Cdc42 effector protein 5 (Cdc42ep5) in Mus musculus

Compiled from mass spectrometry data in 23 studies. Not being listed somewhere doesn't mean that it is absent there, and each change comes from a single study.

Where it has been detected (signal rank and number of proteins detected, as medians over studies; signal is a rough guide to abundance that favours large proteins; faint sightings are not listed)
NIH-3T3 cells: no. 2800 of 6200 (2 studies, 920 to 4700)
pancreatic cancer cells: no. 3300 of 7100 (1 study)
ovary: no. 3600 of 7900 (1 study)
aorta: no. 3000 of 4800 (1 study)
hepatoma cells: no. 4400 of 8600 (1 study)
blastocyst: no. 3500 of 5200 (2 studies, 2900 to 4100)
stomach: no. 4400 of 8000 (2 studies, 3900 to 4800)
small cell lung cancer cells: no. 3700 of 5700 (1 study)
E0771 cells: no. 3900 of 6000 (1 study)
lung: no. 4900 of 8800 (2 studies, 3500 to 6200)
large intestine: no. 4600 of 7300 (1 study)
glomerulus: no. 4300 of 6300 (1 study)
skeletal muscle: no. 4700 of 7500 (2 studies, 3600 to 5900)
fibroblasts: no. 5300 of 7900 (1 study)

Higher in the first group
oocytes isolated from mouse ovaries | postnatal day 15 vs day 10 | 3.9x (n=6)
pancreas of mice | cerulein-induced acute pancreatitis vs sham | 3.2x (n=6)

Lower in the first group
mouse Hepa1-6 hepatoma cells | 6-AN/Cys@ZIF-8 (24 h) vs untreated | 2.6x (n=4)
allograft tumors of mouse melanoma cells grown in C57BL/6 mice | Ndufs4 knockout vs non-targeting control | 2.1x (n=4)
oocytes isolated from mouse ovaries | postnatal day 21 vs day 15 | 2x (n=6)
right ventricle of mice | Pkp2 conditional knockout vs control | 2.8x (n=5)
subcutaneous white adipose tissue of male C57BL/6J mice | cold (5 °C) vs thermoneutral (30 °C), 3 weeks | quantified only in sWAT thermoneutral (n=5)